Title: Oryctolagus cuniculus S100A9 Protein S100 [A0A0A0MQP9]

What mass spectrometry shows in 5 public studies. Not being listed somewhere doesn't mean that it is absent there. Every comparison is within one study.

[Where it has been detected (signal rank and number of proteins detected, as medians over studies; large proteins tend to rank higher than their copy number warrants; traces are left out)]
seminal plasma	#260 of 460 (1 study)
liver	#490 of 800 (2 studies, 450 to 520)
adipose-derived mesenchymal stem cells	#1100 of 1800 (1 study)

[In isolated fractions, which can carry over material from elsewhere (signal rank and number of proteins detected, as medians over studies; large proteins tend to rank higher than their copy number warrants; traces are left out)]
sperm, membranes	#160 of 680 (1 study)

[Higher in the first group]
RHDV infection (32 h) vs uninfected — liver of New Zealand white rabbits — 5.1x (n=3)